== Homo sapiens HSPA2 (Heat shock-related 70 kDa protein 2) (entries 1 to 286 of 860) ==

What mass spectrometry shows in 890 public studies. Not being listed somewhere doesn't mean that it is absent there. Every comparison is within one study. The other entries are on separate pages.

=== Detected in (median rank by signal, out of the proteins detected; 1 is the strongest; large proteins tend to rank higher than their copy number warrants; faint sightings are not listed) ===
- pluripotent stem cells  rank 14 of 5600 (1 study)
- trophectoderm-like cells  rank 28 of 8600 (1 study)
- sperm  rank 19 of 2600 (9 studies, middle half 12 to 22)
- AGS cells  rank 28 of 5200 (2 studies, 26 to 29)
- prostate  rank 28 of 4700 (2 studies, 26 to 31)
- occipital cortex  rank 34 of 3800 (1 study)
- temporal lobe  rank 36 of 3800 (1 study)
- parietal cortex  rank 38 of 3700 (1 study)
- testis  rank 44 of 3900 (2 studies, 11 to 76)
- head and neck squamous cell carcinoma tumor  rank 69 of 9200 (1 study)
- endometrium  rank 47 of 4000 (1 study)
- PeTa cells  rank 48 of 3700 (1 study)
- WaGa cells (Homo sapiens with Merkel cell polyomavirus)  rank 54 of 4200 (1 study)
- C-33 A cells  rank 31 of 1400 (1 study)
- NCI-H1568 cells  rank 73 of 7200 (1 study)
- medulla oblongata  rank 47 of 2900 (1 study)
- MAST109 cells  rank 85 of 8700 (1 study)
- Mast97 cells  rank 86 of 8700 (1 study)
- anus  rank 49 of 2600 (1 study)
- UPMD2 cells  rank 55 of 3200 (1 study)
- UPMM3 cells  rank 65 of 3200 (1 study)
- OVCAR-3 cells  rank 100 of 7300 (1 study)
- KCNR cells  rank 110 of 8700 (1 study)
- bile duct  rank 84 of 4600 (1 study)
- SCC-25 cells  rank 72 of 3300 (1 study)
- SiHa cells  rank 48 of 1400 (1 study)
- UPMM2 cells  rank 70 of 3000 (1 study)
- Merkel cell carcinoma xenograft tumor (Homo sapiens with Mus musculus)  rank 130 of 11000 (1 study)
- OV81.2 cells  rank 120 of 7200 (1 study)
- OV231 cells  rank 130 of 7200 (1 study)
- iPSC-derived cardiomyocyte differentiation culture  rank 100 of 4400 (1 study)
- MKL-1 cells (Homo sapiens with Merkel cell polyomavirus)  rank 99 of 3900 (1 study)
- BJ fibroblasts  rank 81 of 2500 (1 study)
- trophoblast stem cells  rank 120 of 5200 (2 studies, 96 to 140)
- PEO1 cells  rank 130 of 6300 (1 study)
- 92-1 cells  rank 94 of 2900 (1 study)
- umbilical vein endothelial cells  rank 130 of 5900 (3 studies, 89 to 3600)
- OCI cells  rank 99 of 2600 (1 study)
- thyroid  rank 92 of 2200 (1 study)
- Huh1 cells  rank 160 of 5900 (2 studies, 140 to 180)
- HSC-6 cells  rank 120 of 3200 (1 study)
- seminal vesicle  rank 90 of 1800 (1 study)
- heart  rank 120 of 3100 (4 studies, 64 to 460)
- entorhinal cortex  rank 160 of 4800 (1 study)
- MCF7-TR cells  rank 80 of 1300 (1 study)
- white matter  rank 100 of 2000 (6 studies, 47 to 140)
- brain  rank 150 of 3800 (7 studies, 15 to 490)
- CA1 region of hippocampus  rank 180 of 5300 (1 study)
- cartilage chondrocytes  rank 140 of 3100 (1 study)
- anterior lens capsule  rank 190 of 5500 (1 study)
- sweat  rank 83 of 920 (2 studies, 78 to 88)
- hair shaft  rank 58 of 440 (2 studies, 30 to 85)
- epidermis  rank 140 of 2300 (3 studies, 120 to 1400)
- perirhinal cortex  rank 210 of 4900 (1 study)
- hippocampus  rank 200 of 4100 (4 studies, 130 to 360)
- COR-L24 cells  rank 290 of 8500 (1 study)
- skeletal muscle  rank 150 of 2100 (17 studies, middle half 110 to 200)
- mesangial cells  rank 270 of 6800 (1 study)
- fibroblasts  rank 250 of 5700 (4 studies, 35 to 510)
- semen  rank 120 of 1300 (2 studies, 110 to 130)
- placental villi  rank 210 of 3200 (1 study)
- skeletal muscle fibers  rank 170 of 2200 (7 studies, 94 to 450)
- BeWo b30 cells  rank 230 of 4000 (1 study)
- type 2 skeletal muscle fibers  rank 160 of 1900 (1 study)
- appendix  rank 170 of 2000 (1 study)
- MEL202 R625G-DEG cells  rank 330 of 7900 (1 study)
- gastric tumor tissue  rank 140 of 1500 (1 study)
- placental villi (Homo sapiens with Zika virus)  rank 220 of 3200 (1 study)
- gastric tumor tissue immune cells  rank 160 of 1600 (1 study)
- placenta barrier model  rank 320 of 7000 (1 study)
- soleus muscle  rank 270 of 4700 (2 studies, 210 to 320)
- SK-MEL-2 cells  rank 320 of 6600 (1 study)
- brainstem  rank 250 of 4000 (1 study)
- KYSE-270 cells  rank 370 of 8300 (1 study)
- A549 cells (Homo sapiens with Simian adenovirus Y25 with Severe acute respiratory syndrome coronavirus 2)  rank 330 of 6400 (1 study)
- placenta  rank 170 of 1600 (3 studies, 44 to 390)
- premotor cortex  rank 270 of 3700 (1 study)
- olfactory bulb  rank 250 of 3000 (2 studies, 210 to 290)
- colon submucosa/wall  rank 250 of 3000 (1 study)
- HGEK-16 gingival keratinocytes (Homo sapiens with Aggregatibacter aphrophilus with Aggregatibacter actinomycetemcomitans)  rank 260 of 3300 (1 study)
- kidney tubules  rank 330 of 5000 (1 study)
- embryo  rank 160 of 1200 (1 study)
- dorsolateral prefrontal cortex  rank 260 of 2800 (1 study)
- motor cortex  rank 270 of 3000 (1 study)
- cancer-associated fibroblasts  rank 400 of 6400 (1 study)
- HGEK-16 gingival keratinocytes (Homo sapiens with Aggregatibacter aphrophilus)  rank 290 of 3300 (1 study)
- substantia nigra  rank 280 of 3200 (4 studies, 170 to 470)
- frontal cortex  rank 300 of 3500 (6 studies, 31 to 630)
- seminal plasma  rank 140 of 780 (1 study)
- HGEK-16 gingival keratinocytes (Homo sapiens with Aggregatibacter actinomycetemcomitans)  rank 290 of 3300 (1 study)
- trigeminal ganglion  rank 240 of 2300 (1 study)
- gastric tumor stroma  rank 200 of 1500 (1 study)
- type 1 skeletal muscle fibers  rank 240 of 1900 (1 study)
- synovial membrane  rank 450 of 7000 (1 study)
- HFFF-TERT fibroblasts (Homo sapiens with human cytomegalovirus)  rank 420 of 5800 (1 study)
- dental pulp stem cells  rank 370 of 4400 (1 study)
- cerebral cortex  rank 410 of 5500 (5 studies, 63 to 540)
- prostate cancer organoids  rank 470 of 7100 (1 study)
- nasal epithelium ALI culture  rank 370 of 4300 (1 study)
- AC16 cells  rank 460 of 6500 (2 studies, 58 to 870)
- HGEK-16 gingival keratinocytes  rank 320 of 3100 (1 study)
- nasal epithelium ALI culture (Homo sapiens with Severe acute respiratory syndrome coronavirus 2)  rank 380 of 4300 (1 study)
- iPSC-derived macrophages  rank 470 of 6400 (2 studies, 61 to 870)
- HFFF-TERT fibroblasts  rank 490 of 6900 (2 studies, 400 to 570)
- HFFF-TERT fibroblasts (Homo sapiens with Vaccinia virus)  rank 490 of 6900 (2 studies, 380 to 610)
- temporal cortex  rank 390 of 4300 (1 study)
- differentiated neurons  rank 340 of 3200 (1 study)
- embryoid bodies  rank 510 of 7200 (1 study)
- maternal-fetal contact region  rank 210 of 1200 (1 study)
- cartilage  rank 160 of 620 (1 study)
- colorectal adenoma  rank 450 of 5200 (2 studies, 120 to 780)
- fibroblasts (Homo sapiens with Murine respirovirus)  rank 540 of 7300 (1 study)
- muscle-tendon tissue  rank 350 of 3000 (1 study)
- A549 cells  rank 500 of 6100 (29 studies, middle half 330 to 860)
- stratum corneum  rank 280 of 1800 (2 studies, 82 to 470)
- HLE-B3 cells  rank 440 of 4600 (1 study)
- dentate gyrus  rank 460 of 4900 (1 study)
- A549-hACE2 cells  rank 540 of 6700 (1 study)
- A549 cells (Homo sapiens with Influenza A virus)  rank 560 of 7100 (4 studies, 130 to 750)
- brain parenchyma  rank 160 of 570 (1 study)
- A549 cells (Homo sapiens with Severe acute respiratory syndrome coronavirus 2)  rank 440 of 4100 (4 studies, 330 to 1900)
- NCI-H838 cells  rank 390 of 3100 (1 study)
- endometrial stromal cells  rank 250 of 1300 (1 study)
- A549-hACE2 cells (Homo sapiens with Severe acute respiratory syndrome coronavirus 2)  rank 590 of 6700 (1 study)
- right atrium  rank 540 of 5200 (2 studies, 500 to 580)
- glioblastoma tumor  rank 420 of 3100 (1 study)
- urinary bladder  rank 420 of 3100 (2 studies, 180 to 660)
- colorectal tumor  rank 540 of 5100 (4 studies, 58 to 1200)
- sensorimotor cortex  rank 430 of 3200 (1 study)
- HFFF2 cells  rank 630 of 6700 (1 study)
- foreskin fibroblasts  rank 550 of 4900 (2 studies, 260 to 830)
- left atrium  rank 580 of 5300 (1 study)
- SET-2 cells  rank 620 of 5900 (1 study)
- HFFF-TERT fibroblasts (Homo sapiens with Human betaherpesvirus 5)  rank 670 of 7000 (2 studies, 550 to 790)
- A549-ACE2 cells (Homo sapiens with Severe acute respiratory syndrome coronavirus 2)  rank 630 of 5700 (3 studies, 600 to 1700)
- A549 cells (Homo sapiens with Influenza B virus)  rank 610 of 5300 (1 study)
- thoracic aorta  rank 690 of 6800 (1 study)
- A549 cells (Homo sapiens with Human adenovirus C serotype 5)  rank 630 of 5600 (1 study)
- interventricular septum  rank 630 of 5400 (1 study)
- middle temporal gyrus  rank 480 of 3200 (1 study)
- oral squamous cell carcinoma tissue  rank 350 of 1700 (1 study)
- fibroblasts (Homo sapiens with Human betaherpesvirus 5)  rank 710 of 6900 (1 study)
- pheochromocytoma cells  rank 530 of 3600 (1 study)
- naive pluripotent stem cells  rank 580 of 4300 (1 study)
- MO3.13 cells  rank 340 of 1400 (2 studies, 120 to 550)
- inner annulus fibrosus  rank 280 of 970 (1 study)
- A549-ACE2 cells (Homo sapiens with Severe acute respiratory syndrome-related coronavirus)  rank 670 of 5700 (1 study)
- cerebellar cortex  rank 340 of 1500 (1 study)
- epidermis of skin equivalent  rank 540 of 3700 (1 study)
- kidney tubulointerstitium  rank 740 of 6800 (1 study)
- A549-ACE2 cells  rank 680 of 5700 (3 studies, 670 to 1900)
- amygdala  rank 380 of 1700 (1 study)
- tumor  rank 720 of 6200 (1 study)
- outer annulus fibrosus  rank 360 of 1500 (1 study)
- dermal fibroblasts  rank 700 of 5700 (9 studies, middle half 240 to 940)
- transplanted colon organoids  rank 640 of 4700 (1 study)
- HT-29 cells  rank 880 of 8600 (2 studies, 64 to 1700)
- ACH-3P cells  rank 490 of 2600 (1 study)
- cytotrophoblast progenitor cells  rank 520 of 2900 (1 study)
- SKOV3-IP1 cells  rank 760 of 6300 (1 study)
- SK-N-SH cells (Homo sapiens with Severe acute respiratory syndrome coronavirus 2)  rank 660 of 4600 (1 study)
- craniopharyngioma  rank 590 of 3600 (1 study)
- uterine fluid  rank 500 of 2400 (1 study)
- kidney cortex  rank 690 of 4600 (2 studies, 680 to 710)
- breast tumor  rank 620 of 3700 (8 studies, middle half 400 to 950)
- HFF-1 cells  rank 650 of 4000 (3 studies, 610 to 1500)
- dental pulp  rank 300 of 870 (1 study)
- fibroblasts (Homo sapiens with human cytomegalovirus)  rank 840 of 6600 (1 study)
- menstrual blood-derived mesenchymal stem cells  rank 380 of 1300 (1 study)
- MDA-MB-415 cells  rank 670 of 4000 (1 study)
- left atrial appendage  rank 490 of 2200 (1 study)
- dermis  rank 500 of 2300 (3 studies, 380 to 900)
- esophagus  rank 560 of 2800 (6 studies, 400 to 1300)
- prefrontal cortex  rank 430 of 1600 (3 studies, 150 to 430)
- NP/inner annulus fibrosus  rank 340 of 990 (1 study)
- nucleus pulposus  rank 310 of 830 (1 study)
- fibroblastic foci  rank 560 of 2700 (1 study)
- femoral artery  rank 660 of 3600 (1 study)
- ovarian carcinoma  rank 720 of 4400 (1 study)
- glioblastoma  rank 570 of 2700 (6 studies, 53 to 1300)
- lentoid bodies  rank 1000 of 8700 (1 study)
- colon goblet cells  rank 900 of 6800 (1 study)
- cerebral arteries  rank 230 of 430 (1 study)
- iris  rank 590 of 2800 (1 study)
- tonsil  rank 680 of 3600 (2 studies, 110 to 1200)
- sural nerve  rank 340 of 920 (1 study)
- infrarenal aorta  rank 550 of 2300 (1 study)
- HFF-1 cells (Homo sapiens with Monkeypox virus)  rank 630 of 3000 (1 study)
- ABC-1 cells  rank 660 of 3300 (1 study)
- pancreatic neuroendocrine neoplasm  rank 950 of 7000 (1 study)
- skin  rank 610 of 2900 (11 studies, middle half 330 to 780)
- right atrial appendage  rank 720 of 3900 (1 study)
- ChiPS4 cells  rank 710 of 3900 (1 study)
- aortic valve  rank 710 of 3800 (1 study)
- HFF-1 cells (Homo sapiens with Human betaherpesvirus 5)  rank 830 of 5100 (1 study)
- spleen  rank 660 of 3200 (1 study)
- melanoma  rank 1000 of 7400 (2 studies, 980 to 1000)
- glioblastoma stem cells  rank 680 of 3400 (1 study)
- left ventricle myocardium  rank 620 of 2700 (2 studies, 160 to 1100)
- A431 cells  rank 1100 of 7900 (3 studies, 92 to 3700)
- intracranial artery  rank 240 of 420 (1 study)
- left ventricle  rank 840 of 5000 (5 studies, 190 to 1200)
- HFFF2 cells (Homo sapiens with Human betaherpesvirus 5)  rank 980 of 6800 (1 study)
- breast  rank 780 of 4200 (4 studies, 510 to 1300)
- bone marrow stromal cells  rank 650 of 2800 (2 studies, 270 to 1000)
- MRC-5 cells (Homo sapiens with Simian adenovirus Y25 with Severe acute respiratory syndrome coronavirus 2)  rank 950 of 5900 (1 study)
- AC16 cells (Homo sapiens with Severe acute respiratory syndrome coronavirus 2)  rank 830 of 4400 (1 study)
- carotid atherosclerotic plaque  rank 700 of 3000 (2 studies, 460 to 930)
- Capan-2 cells  rank 620 of 2400 (3 studies, 310 to 1200)
- KURAMOCHI cells  rank 900 of 5100 (1 study)
- Huh7 cells  rank 1100 of 7200 (8 studies, middle half 550 to 1300)
- DAOY cells  rank 990 of 5900 (2 studies, 20 to 2000)
- cerebellum  rank 790 of 3700 (5 studies, 59 to 1500)
- chorionic villi  rank 440 of 1100 (2 studies, 340 to 540)
- upper respiratory tract swabs (Homo sapiens with Severe acute respiratory syndrome coronavirus 2)  rank 460 of 1200 (1 study)
- WI-38 cells  rank 660 of 2500 (1 study)
- decidua  rank 580 of 1900 (1 study)
- SK-MEL-28 cells  rank 1100 of 7000 (2 studies, 380 to 1800)
- brain capillary  rank 270 of 390 (1 study)
- glomeruli  rank 540 of 1600 (3 studies, 130 to 690)
- NCI-H292 cells  rank 1100 of 6000 (1 study)
- mitral valve  rank 740 of 3000 (1 study)
- HMC3 cells  rank 1200 of 8100 (2 studies, 1100 to 1400)
- glomerulus  rank 590 of 1800 (5 studies, 440 to 1100)
- HaCaT cells (Homo sapiens with Human alphaherpesvirus 1)  rank 1100 of 5800 (1 study)
- endometrial organoids  rank 460 of 1100 (1 study)
- PANC-1 cells  rank 1100 of 6200 (4 studies, 57 to 4100)
- prostate cancer cells  rank 1300 of 8400 (2 studies, 800 to 1800)
- prostate tumor orthograft (Homo sapiens with Mus musculus)  rank 780 of 3000 (1 study)
- high-grade glioma  rank 860 of 3500 (2 studies, 740 to 970)
- gingival crevicular fluid (Homo sapiens with microbial community)  rank 730 of 2500 (1 study)
- ovarian tumor  rank 1300 of 7300 (3 studies, 1200 to 3400)
- NCI-H1650 cells  rank 850 of 3300 (1 study)
- pancreatic cancer cells  rank 1200 of 7000 (2 studies, 140 to 2300)
- gingiva  rank 560 of 1400 (1 study)
- coronary artery  rank 440 of 880 (1 study)
- epiretinal membrane  rank 510 of 1200 (1 study)
- CaOV3 cells  rank 1100 of 5000 (1 study)
- colon  rank 990 of 4300 (9 studies, middle half 760 to 1100)
- oral squamous cell carcinoma  rank 1000 of 4600 (1 study)
- arterial media  rank 390 of 670 (1 study)
- OVSAHO cells  rank 1100 of 5000 (1 study)
- skin organoid epidermis  rank 1300 of 7100 (1 study)
- colon mucosa  rank 930 of 3700 (4 studies, 530 to 1500)
- lens  rank 490 of 980 (1 study)
- small airway  rank 800 of 2600 (1 study)
- mammary xenograft tumor (Homo sapiens with Mus musculus)  rank 1400 of 8100 (1 study)
- skin fibroblasts  rank 1000 of 4300 (8 studies, middle half 570 to 1600)
- heart left ventricle  rank 1000 of 4300 (4 studies, 570 to 1300)
- Huh7 cells (Homo sapiens with MERS coronavirus)  rank 1300 of 6900 (1 study)
- MCF7 and T47D cells  rank 1300 of 7400 (1 study)
- Hs68 cells  rank 540 of 1200 (1 study)
- adipocytes  rank 970 of 3700 (2 studies, 820 to 1100)
- induced pluripotent stem cells  rank 1400 of 7000 (20 studies, middle half 590 to 1700)
- bone marrow plasma cells  rank 860 of 2800 (1 study)
- ARPE-19 cells  rank 1500 of 8300 (1 study)
- BT-549 cells  rank 1200 of 5900 (4 studies, 520 to 1700)
- kidney  rank 910 of 3100 (8 studies, middle half 560 to 1100)
- esophageal epithelium  rank 830 of 2500 (1 study)
- SK-OV-3 cells  rank 1000 of 3900 (5 studies, 620 to 2500)
- hippocampal graft (Homo sapiens with Mus musculus)  rank 1500 of 7600 (1 study)
- EGI-1 cells  rank 1300 of 5800 (1 study)
- exocrine pancreas  rank 1300 of 5800 (2 studies, 1000 to 1600)
- tumor interstitial fluid  rank 800 of 2200 (1 study)
- HaCaT cells  rank 1200 of 4900 (4 studies, 710 to 1400)
- brain microvascular endothelial cells  rank 1200 of 4600 (2 studies, 710 to 1600)
- melanoma tumor  rank 890 of 2700 (1 study)
- U-87 MG cells  rank 1500 of 7400 (3 studies, 1200 to 3200)
- metastatic pancreatic ductal adenocarcinoma tumor  rank 1400 of 7000 (1 study)
- amnion  rank 790 of 2100 (1 study)
- subcutaneous adipose tissue  rank 1200 of 4800 (2 studies, 240 to 2200)
- SNU-475 cells  rank 550 of 1000 (1 study)
- oocytes  rank 760 of 1900 (1 study)
- midbrain organoids  rank 1400 of 6300 (1 study)
- platelets  rank 1100 of 3800 (2 studies, 69 to 2100)
- medulloblastoma  rank 1500 of 7700 (2 studies, 1100 to 2000)
- Huh7 cells (Homo sapiens with SARS coronavirus)  rank 1400 of 6500 (1 study)
- infected red blood cells (Plasmodium falciparum with Homo sapiens)  rank 790 of 1900 (1 study)
- 22Rv1 cells  rank 1300 of 4900 (7 studies, 660 to 3500)
- T24 cells  rank 1200 of 4100 (2 studies, 72 to 2200)
- dermal interstitial fluid  rank 660 of 1300 (1 study)
- mature scar  rank 700 of 1400 (1 study)
- iPSC-derived neurons  rank 1500 of 6600 (5 studies, 64 to 3900)
- carotid artery  rank 870 of 2200 (1 study)
- germinal vesicle oocytes  rank 1400 of 6000 (1 study)
- alveoli  rank 700 of 1400 (1 study)